Bos taurus Histone H2B (H2B)

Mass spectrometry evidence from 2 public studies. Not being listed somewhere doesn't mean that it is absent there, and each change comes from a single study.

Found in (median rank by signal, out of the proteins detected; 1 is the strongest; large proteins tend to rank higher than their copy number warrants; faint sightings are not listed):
- cottage cheese (microbial community with Bos taurus); #460 of 700 (1 study)

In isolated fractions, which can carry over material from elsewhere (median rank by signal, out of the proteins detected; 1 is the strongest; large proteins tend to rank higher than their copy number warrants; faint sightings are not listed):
- bone, hydroxylamine extract of residue; #48 of 290 (1 study)
- bone, hydroxylamine extract; #120 of 410 (1 study)